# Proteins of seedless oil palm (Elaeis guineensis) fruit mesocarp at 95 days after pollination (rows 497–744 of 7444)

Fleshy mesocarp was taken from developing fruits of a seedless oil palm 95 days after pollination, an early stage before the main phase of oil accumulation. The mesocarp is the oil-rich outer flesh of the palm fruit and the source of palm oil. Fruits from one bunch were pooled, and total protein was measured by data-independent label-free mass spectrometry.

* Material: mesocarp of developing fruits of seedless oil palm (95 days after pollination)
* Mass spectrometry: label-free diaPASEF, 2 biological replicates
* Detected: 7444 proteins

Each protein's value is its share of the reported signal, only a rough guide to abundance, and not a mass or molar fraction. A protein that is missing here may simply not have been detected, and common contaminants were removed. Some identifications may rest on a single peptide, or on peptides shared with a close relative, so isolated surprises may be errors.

XP_010935170.1 ribosome-recycling factor, chloroplastic isoform X1 (ncbi_105055131): 0.035%; XP_010938120.1 transcription factor Pur-alpha 1 isoform X1 (ncbi_105057264): 0.035%; XP_029123643.1 serine carboxypeptidase-like 18 isoform X1 (ncbi_105055844): 0.035%; XP_029120788.1 uncharacterized protein C6C3.02c isoform X1 (ncbi_105046410): 0.034%; XP_010910668.1 uncharacterized protein At5g48480 (ncbi_105036614): 0.034%; XP_029122107.1 LOW QUALITY PROTEIN: uncharacterized protein LOC105050735 (ncbi_105050735): 0.034%; XP_019707486.1 serine/threonine-protein kinase SAPK1 isoform X1 (ncbi_105048639): 0.034%; XP_010923360.1 DNA-binding protein DDB_G0278111 (ncbi_105046458): 0.034%; XP_019703063.1 nucleolin 2 (ncbi_105035987): 0.034%; XP_010926132.1 ubiquitin receptor RAD23d isoform X1 (ncbi_105048512): 0.034%; XP_010912008.1 60S ribosomal protein L3 (ncbi_105038030): 0.034%; XP_010940492.1 probable aquaporin PIP1-2 (ncbi_105059047): 0.034%; XP_010937159.1 malate dehydrogenase, chloroplastic (ncbi_105056603): 0.034%; XP_010941661.1 phosphoglycerate kinase 3, cytosolic (ncbi_105059872): 0.034%; XP_010915809.1 ras-related protein Rab7 (ncbi_105040811): 0.034%; XP_010937618.1 triosephosphate isomerase, cytosolic (ncbi_105056934): 0.034%; XP_010914459.1 60S ribosomal protein L22-2 (ncbi_105039853): 0.034%; XP_010908520.1 protein SLOW GREEN 1, chloroplastic (ncbi_105034899): 0.033%; ncbi_105059547: 0.033%.
XP_010941296.1 endoplasmin homolog (ncbi_105059624): 0.033%; XP_010928809.1 citrate synthase, mitochondrial (ncbi_105050474): 0.033%; XP_010923102.1 eukaryotic translation initiation factor 3 subunit F isoform X1 (ncbi_105046262): 0.033%; XP_010927351.1 probable ATP synthase 24 kDa subunit, mitochondrial (ncbi_105049418): 0.033%; XP_010940650.1 3-ketoacyl-CoA thiolase 2, peroxisomal (ncbi_105059131): 0.033%; XP_010928867.1 glycerophosphodiester phosphodiesterase GDPDL3 (ncbi_105050513): 0.033%; XP_010941681.1 thioredoxin O, mitochondrial (ncbi_105059885): 0.033%; XP_010926581.1 protein BOBBER 1 (ncbi_105048822): 0.033%; XP_019701706.1 oxygen-evolving enhancer protein 2, chloroplastic (ncbi_105032043): 0.033%; XP_010933483.1 uncharacterized protein LOC105053865 (ncbi_105053865): 0.033%; XP_010917302.1 40S ribosomal protein S6 (ncbi_105041930): 0.033%; XP_010926761.1 uncharacterized protein LOC105048953 (ncbi_105048953): 0.033%; XP_010905822.1 60S ribosomal protein L14-1 isoform X1 (ncbi_105032925): 0.033%; XP_010932552.1 glutamine synthetase nodule isozyme (ncbi_105053181): 0.033%; XP_010933455.1 uncharacterized protein LOC105053842 (ncbi_105053842): 0.033%; XP_010921785.1 universal stress protein A-like protein isoform X1 (ncbi_105045260): 0.032%; XP_010928857.1 elongation factor 1-gamma 2 (ncbi_105050502): 0.032%; XP_010927122.1 leucine-rich repeat extensin-like protein 2 (ncbi_105049242): 0.032%; XP_029123817.1 subtilisin-like protease SBT1.2 (ncbi_105056598): 0.032%.
XP_010935438.1 putative 4-hydroxy-4-methyl-2-oxoglutarate aldolase 2 (ncbi_105055369): 0.032%; XP_010913424.1 pyruvate dehydrogenase E1 component subunit alpha-1, mitochondrial (ncbi_105039117): 0.032%; XP_010911756.2 14-3-3-like protein 16R (ncbi_105037838): 0.032%; XP_010910470.1 PLASMODESMATA CALLOSE-BINDING PROTEIN 3 (ncbi_105036399): 0.032%; XP_029119188.1 cilia- and flagella-associated protein 251 isoform X2 (ncbi_105041023): 0.032%; XP_010914312.1 V-type proton ATPase subunit E isoform X1 (ncbi_105039747): 0.032%; XP_010931142.1 cell division protein FtsZ homolog 2-2, chloroplastic isoform X1 (ncbi_105052129): 0.032%; XP_010911877.1 subtilisin-like protease SBT3.9 (ncbi_105037940): 0.032%; XP_010911019.1 acyl transferase 5 (ncbi_105037013): 0.032%; XP_010937076.1 40S ribosomal protein S9-2 (ncbi_105056553): 0.032%; XP_010919972.1 probable plastid-lipid-associated protein 3, chloroplastic (ncbi_105043943): 0.032%; XP_010935122.1 SKP1-like protein 1 (ncbi_105055104): 0.032%; XP_010923109.1 26S proteasome non-ATPase regulatory subunit 7 homolog A (ncbi_105046266): 0.032%; XP_010919395.1 probable serine protease EDA2 isoform X1 (ncbi_105043517): 0.032%; XP_010933565.1 RNA-binding KH domain-containing protein PEPPER (ncbi_105053924): 0.032%; XP_010932910.1 NADH dehydrogenase [ubiquinone] 1 alpha subcomplex subunit 6 (ncbi_105053453): 0.032%; XP_010923458.1 phosphoglycerate kinase, chloroplastic (ncbi_105046543): 0.032%; XP_010940092.1 isoflavone reductase-like protein (ncbi_105058757): 0.032%; XP_010943196.1 cyclase-like protein 3 (ncbi_105060987): 0.032%.
XP_010906118.1 40S ribosomal protein S2-2 (ncbi_105033140): 0.032%; XP_019702360.1 peptide methionine sulfoxide reductase B3, chloroplastic isoform X1 (ncbi_105033894): 0.032%; XP_010932825.1 60S ribosomal protein L34 (ncbi_105053395): 0.032%; XP_019708948.1 2,3-bisphosphoglycerate-independent phosphoglycerate mutase (ncbi_105052340): 0.032%; XP_010936595.1 enoyl-[acyl-carrier-protein] reductase, mitochondrial (ncbi_105056182): 0.032%; XP_010922498.1 L-ascorbate peroxidase, cytosolic (ncbi_105045793): 0.031%; XP_010913436.1 betaine aldehyde dehydrogenase 2 (ncbi_105039123): 0.031%; XP_010937568.1 thylakoid lumenal 15 kDa protein 1, chloroplastic isoform X1 (ncbi_105056900): 0.031%; XP_010922188.1 zerumbone synthase (ncbi_105045554): 0.031%; XP_010904884.1 ras-related protein RABA1f (ncbi_105032202): 0.031%; XP_010920723.1 glutelin type-D 1 (ncbi_105044496): 0.031%; XP_010925328.1 heat shock 70 kDa protein 14 (ncbi_105047899): 0.031%; XP_010923361.1 tubulin alpha-3 chain (ncbi_105046462): 0.031%; XP_010911566.2 28 kDa ribonucleoprotein, chloroplastic, partial (ncbi_105037621): 0.031%; XP_019710108.1 probable beta-D-xylosidase 7 (ncbi_105056876): 0.031%; XP_010922577.1 ran-binding protein 1 homolog a (ncbi_105045852): 0.031%; XP_029118850.1 probable polygalacturonase isoform X1 (ncbi_105040106): 0.031%; XP_010943121.2 aminoacylase-1 isoform X1 (ncbi_105060929): 0.031%; XP_010929504.1 uncharacterized protein LOC105050969 (ncbi_105050969): 0.031%.
XP_010905725.1 histone H2A (ncbi_105032845): 0.031%; XP_010912851.1 LOW QUALITY PROTEIN: 3-oxoacyl-[acyl-carrier-protein] reductase 4-like (ncbi_105038672): 0.031%; XP_019704170.1 beta-hexosaminidase 3 isoform X1 (ncbi_105034893): 0.031%; XP_010927793.1 glycine--tRNA ligase, mitochondrial 1 (ncbi_105049746): 0.031%; XP_010933081.1 cell division cycle protein 48 homolog (ncbi_105053566): 0.031%; XP_010925209.1 phospholipase D alpha 1 (ncbi_105047820): 0.03%; XP_010912028.1 40S ribosomal protein S10-1 (ncbi_105038041): 0.03%; XP_010919462.1 hsp70-Hsp90 organizing protein (ncbi_105043585): 0.03%; XP_010942728.1 ruBisCO large subunit-binding protein subunit beta, chloroplastic (ncbi_105060637): 0.03%; XP_029120238.1 actin-depolymerizing factor 7 isoform X1 (ncbi_105044457): 0.03%; XP_029117484.1 actin-3-like isoform X1 (ncbi_105038005): 0.03%; XP_010919025.1 mitochondrial import inner membrane translocase subunit Tim13 (ncbi_105043249): 0.03%; XP_010907797.1 beta-galactosidase 3 isoform X1 (ncbi_105034363): 0.03%; XP_010915013.1 subtilisin-like protease SBT1.7 (ncbi_105040256): 0.03%; XP_010911317.1 uncharacterized protein LOC105037336 (ncbi_105037336): 0.03%; XP_019703928.1 translationally-controlled tumor protein homolog (ncbi_105039847): 0.03%; XP_010915246.1 translation machinery-associated protein 22 (ncbi_105040430): 0.03%; XP_010926867.1 metacaspase-5 (ncbi_105049031): 0.03%; XP_010904592.1 probable GDP-L-fucose synthase 1 (ncbi_105031979): 0.03%.
XP_010939747.1 peptidyl-prolyl cis-trans isomerase FKBP12 isoform X2 (ncbi_105058494): 0.03%; XP_010923800.1 probable glutathione S-transferase parA (ncbi_105046779): 0.03%; XP_010911772.1 glutathione S-transferase U17 (ncbi_105037855): 0.03%; XP_010927302.1 uncharacterized protein At2g39795, mitochondrial (ncbi_105049379): 0.03%; XP_010913453.1 betaine aldehyde dehydrogenase 2, mitochondrial (ncbi_105039134): 0.03%; XP_010923159.1 18.1 kDa class I heat shock protein (ncbi_105046300): 0.029%; XP_010926288.1 ras-related protein RABH1e (ncbi_105048624): 0.029%; XP_010934602.1 dihydrolipoyllysine-residue acetyltransferase component 2 of pyruvate dehydrogenase complex, mitochondrial (ncbi_105054728): 0.029%; XP_029118994.1 nucleosome assembly protein 1 (ncbi_105040414): 0.029%; XP_010934310.1 glycolipid transfer protein 1 (ncbi_105054482): 0.029%; XP_010941637.1 uncharacterized protein PHLOEM PROTEIN 2-LIKE A4 (ncbi_105059863): 0.029%; XP_010908258.1 uncharacterized protein LOC105034676 isoform X1 (ncbi_105034676): 0.029%; XP_010926710.1 LOW QUALITY PROTEIN: 60S ribosomal protein L17 (ncbi_105048920): 0.029%; XP_010916257.1 fructose-bisphosphate aldolase 1, chloroplastic (ncbi_105041129): 0.029%; XP_010934667.1 40S ribosomal protein S13 (ncbi_105054775): 0.029%; XP_010929694.1 cytochrome b-c1 complex subunit Rieske-4, mitochondrial (ncbi_105051101): 0.029%; XP_010922562.1 beta-glucosidase 1-like (ncbi_105045835): 0.029%; XP_010911712.2 beta-galactosidase 6 (ncbi_105037786): 0.029%; XP_010917954.1 methyl-CpG-binding domain-containing protein 11 (ncbi_105042436): 0.029%.
XP_010927959.1 nucleoid-associated protein At2g24020, chloroplastic (ncbi_105049876): 0.029%; XP_010909984.1 serpin-ZXA (ncbi_105035964): 0.029%; XP_010937996.2 alpha-galactosidase 3 isoform X1 (ncbi_105057194): 0.028%; XP_010933369.1 late embryogenesis abundant protein At5g17165 (ncbi_105053784): 0.028%; XP_010909517.1 NAD(P)H dehydrogenase (quinone) FQR1 isoform X1 (ncbi_105035611): 0.028%; XP_010918323.1 aldose 1-epimerase (ncbi_105042723): 0.028%; XP_010910395.1 glyceraldehyde-3-phosphate dehydrogenase, cytosolic (ncbi_105036324): 0.028%; XP_010940806.1 40S ribosomal protein S3-3 isoform X1 (ncbi_105059268): 0.028%; XP_010933183.1 probable aquaporin TIP1-1 (ncbi_105053632): 0.028%; XP_010906790.2 uncharacterized protein LOC105033615 (ncbi_105033615): 0.028%; XP_010914528.1 probable prefoldin subunit 2 (ncbi_105039906): 0.028%; XP_010910360.1 IN2-2 protein-like (ncbi_105036294): 0.028%; XP_010936850.1 calmodulin isoform X1 (ncbi_105056377): 0.028%; XP_010912767.1 protein FAM136A (ncbi_105038608): 0.028%; XP_010939907.1 60S ribosomal protein L27a-3 (ncbi_105058623): 0.028%; XP_010924170.1 ATP synthase subunit beta, mitochondrial (ncbi_105047073): 0.028%; XP_019701972.1 nucleosome assembly protein 1 (ncbi_105059339): 0.028%; XP_010915629.1 protein DJ-1 homolog B (ncbi_105040679): 0.028%; XP_010917723.1 cysteine synthase (ncbi_105042287): 0.028%.
XP_010915890.1 probable lactoylglutathione lyase, chloroplastic (ncbi_105040863): 0.028%; XP_010931650.1 translationally-controlled tumor protein homolog (ncbi_105052517): 0.027%; XP_010941987.1 soluble inorganic pyrophosphatase 6, chloroplastic (ncbi_105060092): 0.027%; XP_010939396.1 mitochondrial phosphate carrier protein 3, mitochondrial (ncbi_105058227): 0.027%; XP_010905497.1 nuclear transport factor 2B (ncbi_105032687): 0.027%; XP_019707021.1 LOW QUALITY PROTEIN: ketol-acid reductoisomerase, chloroplastic-like (ncbi_105047589): 0.027%; XP_019710331.1 probable proteasome inhibitor (ncbi_105050318): 0.027%; XP_010923989.1 oxygen-evolving enhancer protein 3-1, chloroplastic (ncbi_105046935): 0.027%; XP_010932084.1 plant UBX domain-containing protein 4 (ncbi_105052833): 0.027%; XP_010913892.1 citrate synthase, mitochondrial isoform X1 (ncbi_105039446): 0.027%; XP_029118537.1 ADP,ATP carrier protein 1, mitochondrial isoform X1 (ncbi_105038936): 0.027%; XP_019705790.1 ubiquitin-like protein 5 (ncbi_105044299): 0.027%; XP_010905146.1 glycine-rich RNA-binding protein 2, mitochondrial (ncbi_105032400): 0.027%; XP_010906140.1 ATP synthase subunit gamma, mitochondrial (ncbi_105033156): 0.027%; XP_010934306.1 60S ribosomal protein L14-2 isoform X1 (ncbi_105054480): 0.027%; XP_010935899.1 60S ribosomal protein L4 (ncbi_105055675): 0.027%; XP_010943371.1 subtilisin-like protease SBT1.2 (ncbi_105061111): 0.027%; XP_010930317.1 6,7-dimethyl-8-ribityllumazine synthase, chloroplastic (ncbi_105051526): 0.027%; XP_010931512.1 oxygen-evolving enhancer protein 3-2, chloroplastic (ncbi_105052408): 0.027%.
XP_010927081.1 myosin-9 (ncbi_105049208): 0.027%; XP_010914512.1 importin subunit alpha-1b (ncbi_105039896): 0.027%; XP_010910124.1 cysteine proteinase 1 (ncbi_105036083): 0.027%; XP_010912468.1 glycine-rich protein 2 (ncbi_105038374): 0.027%; XP_010937681.1 actin-depolymerizing factor 7 (ncbi_105056974): 0.027%; XP_010933209.1 chaperonin CPN60-2, mitochondrial (ncbi_105053654): 0.026%; XP_010934473.1 succinate--CoA ligase (ncbi_105054610): 0.026%; XP_010924305.1 60S acidic ribosomal protein P2A (ncbi_105047187): 0.026%; YP_006073112.1 ribulose bisophosphate carboxylase (ncbi_12079473): 0.026%; XP_010910533.1 cysteine proteinase inhibitor 1 (ncbi_105036466): 0.026%; XP_010943940.3 BURP domain-containing protein 6 (ncbi_105061550): 0.026%; XP_010930882.1 uncharacterized protein LOC105051932 (ncbi_105051932): 0.026%; XP_010907351.1 RNA-binding protein CP33, chloroplastic (ncbi_105034027): 0.026%; XP_010933526.1 methylmalonate-semialdehyde dehydrogenase [acylating], mitochondrial (ncbi_105053889): 0.026%; XP_019703510.1 probable cytochrome c oxidase subunit 5C-1 (ncbi_105039936): 0.026%; XP_010935103.1 probable L-ascorbate peroxidase 4, peroxisomal (ncbi_105055090): 0.026%; XP_010908558.2 adenosylhomocysteinase (ncbi_105034922): 0.026%; XP_010913615.1 ATP synthase subunit epsilon, mitochondrial (ncbi_105039235): 0.026%; XP_010906974.1 beta-glucosidase 1 (ncbi_105033762): 0.026%.
XP_010934626.1 heat shock protein 83 (ncbi_105054741): 0.026%; XP_010940165.1 glutaredoxin (ncbi_105058811): 0.026%; XP_010940099.1 proteasome subunit alpha type-1 (ncbi_105058761): 0.026%; XP_010926768.1 mitochondrial import inner membrane translocase subunit TIM8 (ncbi_105048964): 0.026%; XP_010906930.1 prohibitin-3, mitochondrial (ncbi_105033725): 0.026%; XP_010916678.1 protein CutA 1, chloroplastic (ncbi_105041406): 0.026%; XP_010921602.1 60S ribosomal protein L19-3 (ncbi_105045140): 0.026%; XP_019705026.1 probable ribose-5-phosphate isomerase 3, chloroplastic (ncbi_105057517): 0.026%; XP_010923216.1 uracil phosphoribosyltransferase (ncbi_105046350): 0.026%; XP_010908635.1 pyruvate dehydrogenase E1 component subunit beta-1, mitochondrial (ncbi_105034969): 0.026%; XP_010912299.1 40S ribosomal protein S25 (ncbi_105038253): 0.025%; XP_010922032.1 gamma carbonic anhydrase 1, mitochondrial (ncbi_105045453): 0.025%; XP_010939097.2 3-oxo-Delta(4,5)-steroid 5-beta-reductase (ncbi_105058029): 0.025%; XP_010934215.1 uncharacterized protein LOC105054419 (ncbi_105054419): 0.025%; XP_010943009.2 2-hydroxyisoflavanone dehydratase (ncbi_105060856): 0.025%; XP_010942437.1 peroxiredoxin-2F, mitochondrial (ncbi_105060441): 0.025%; XP_010921956.1 asparagine--tRNA ligase, cytoplasmic 1 (ncbi_105045391): 0.025%; XP_010905030.1 phospholipid hydroperoxide glutathione peroxidase 1, chloroplastic (ncbi_105032315): 0.025%; XP_010938507.1 serine carboxypeptidase II-3 isoform X1 (ncbi_105057564): 0.025%.
XP_010933921.1 fasciclin-like arabinogalactan protein 8 (ncbi_105054173): 0.025%; XP_010932181.1 hypersensitive-induced response protein 1 (ncbi_105052867): 0.025%; XP_010937279.1 eukaryotic translation initiation factor 3 subunit K (ncbi_105056683): 0.025%; XP_010935043.1 uncharacterized protein LOC105055043 (ncbi_105055043): 0.025%; XP_010906824.1 uncharacterized oxidoreductase At1g06690, chloroplastic (ncbi_105033638): 0.025%; XP_010915925.1 plasma membrane-associated cation-binding protein 1 (ncbi_105040884): 0.025%; XP_010934765.1 uncharacterized protein LOC105054843 (ncbi_105054843): 0.025%; XP_010934068.1 probable non-specific lipid-transfer protein AKCS9 (ncbi_105054274): 0.025%; XP_010931437.1 dihydrolipoyllysine-residue acetyltransferase component 1 of pyruvate dehydrogenase complex, mitochondrial isoform X1 (ncbi_105052355): 0.025%; XP_010932446.1 eukaryotic peptide chain release factor GTP-binding subunit ERF3A (ncbi_105053108): 0.025%; XP_010925150.1 uncharacterized protein LOC105047775 isoform X1 (ncbi_105047775): 0.025%; XP_010943337.1 cytochrome c oxidase subunit 6a, mitochondrial (ncbi_105061081): 0.025%; XP_010914246.1 40S ribosomal protein S11 (ncbi_105039692): 0.025%; XP_010938384.1 60S ribosomal protein L22-2 (ncbi_105057467): 0.025%; XP_010928836.1 30S ribosomal protein 2, chloroplastic (ncbi_105050488): 0.025%; XP_010909800.1 nucleolin 2 (ncbi_105035798): 0.025%; XP_010921988.1 beta-galactosidase 8 isoform X1 (ncbi_105045417): 0.025%; XP_010916368.1 ribulose bisphosphate carboxylase small chain, chloroplastic (ncbi_105041203): 0.025%; XP_010916329.1 guanine nucleotide-binding protein subunit beta-like protein A (ncbi_105041173): 0.025%.
XP_010932202.1 uncharacterized protein At4g06744 (ncbi_105052912): 0.024%; XP_010926698.1 mitochondrial import receptor subunit TOM20 isoform X1 (ncbi_105048911): 0.024%; XP_010913132.1 uncharacterized protein LOC105038911 (ncbi_105038911): 0.024%; XP_010919994.1 14-3-3-like protein D isoform X1 (ncbi_105043958): 0.024%; XP_010930794.1 uncharacterized protein LOC105051855 (ncbi_105051855): 0.024%; XP_010913902.1 zinc finger CCCH domain-containing protein 31 (ncbi_105039451): 0.024%; XP_010911662.2 peroxidase 5-like (ncbi_105037730): 0.024%; XP_010917678.1 probable lactoylglutathione lyase, chloroplastic (ncbi_105042244): 0.024%; XP_010919339.1 cytochrome b5 (ncbi_105043477): 0.024%; XP_010943392.1 upstream activation factor subunit spp27 (ncbi_105061128): 0.024%; XP_010936284.1 probable prefoldin subunit 4 (ncbi_105055942): 0.024%; XP_010916787.1 60S ribosomal protein L37-1 (ncbi_105041528): 0.024%; XP_010910069.1 inositol monophosphatase 3 (ncbi_105036034): 0.024%; XP_010940458.1 fructose-bisphosphate aldolase 1, cytoplasmic (ncbi_105059022): 0.024%; XP_010936083.1 LOW QUALITY PROTEIN: sec-independent protein translocase protein TATA, chloroplastic-like (ncbi_105055789): 0.024%; XP_010928449.1 thioredoxin-like protein Clot (ncbi_105050215): 0.024%; XP_010923802.1 guanine nucleotide-binding protein subunit beta-like protein A (ncbi_105046778): 0.024%; XP_010938997.1 NADH dehydrogenase [ubiquinone] iron-sulfur protein 4, mitochondrial (ncbi_105057959): 0.024%; XP_010907390.1 adenine phosphoribosyltransferase 1 (ncbi_105034067): 0.024%.
XP_010927316.1 uncharacterized protein LOC105049390 (ncbi_105049390): 0.024%; XP_010904844.1 chlorophyll a-b binding protein of LHCII type 1 (ncbi_105032174): 0.024%; XP_010906960.1 monothiol glutaredoxin-S7, chloroplastic (ncbi_105033751): 0.024%; XP_010920885.1 serine carboxypeptidase-like 27 (ncbi_105044625): 0.024%; XP_010909148.1 patellin-3 (ncbi_105035315): 0.024%; XP_010914656.1 T-complex protein 1 subunit beta (ncbi_105039996): 0.024%; XP_010940969.1 probable calcium-binding protein CML7 (ncbi_105059393): 0.024%; XP_010913093.1 serine hydroxymethyltransferase 4 (ncbi_105038874): 0.024%; XP_010909258.1 DNA repair RAD52-like protein 2, chloroplastic (ncbi_105035408): 0.024%; XP_010923488.1 tryptophan synthase alpha chain (ncbi_105046562): 0.024%; XP_010912644.1 protein TIC 40, chloroplastic isoform X1 (ncbi_105038516): 0.023%; XP_010930337.1 glyoxylate/succinic semialdehyde reductase 1 (ncbi_105051539): 0.023%; ncbi_105036011: 0.023%; XP_029124374.1 calreticulin isoform X1 (ncbi_105058770): 0.023%; XP_010939851.1 proteasome subunit alpha type-5 (ncbi_105058583): 0.023%; XP_010913789.1 26S proteasome non-ATPase regulatory subunit 1 homolog A (ncbi_105039349): 0.023%; XP_010932636.1 probable glutathione S-transferase DHAR2, chloroplastic (ncbi_105053239): 0.023%; XP_019709924.1 small heat shock protein, chloroplastic isoform X1 (ncbi_105056781): 0.023%; XP_010942333.1 40S ribosomal protein S27-2 (ncbi_105060362): 0.023%.
XP_029124360.1 LOW QUALITY PROTEIN: isoflavone reductase homolog PCBER (ncbi_105058754): 0.023%.